## UL43, Tegument protein UL43, Human cytomegalovirus

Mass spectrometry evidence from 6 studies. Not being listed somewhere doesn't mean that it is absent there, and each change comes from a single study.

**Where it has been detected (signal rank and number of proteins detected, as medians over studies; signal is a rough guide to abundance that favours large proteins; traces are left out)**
- HFFF-TERT fibroblasts (Homo sapiens with Human betaherpesvirus 5): rank 2800 of 7000 (2 studies, 1500 to 4100)
- HFFF2 cells (Homo sapiens with Human betaherpesvirus 5): rank 3100 of 6800 (1 study)

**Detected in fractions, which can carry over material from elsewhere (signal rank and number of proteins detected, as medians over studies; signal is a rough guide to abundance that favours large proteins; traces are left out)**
- fibroblasts, virions (human cytomegalovirus with Homo sapiens): rank 49 of 400 (1 study)
- virions (Human betaherpesvirus 5 with Homo sapiens): rank 140 of 2300 (2 studies, 120 to 160)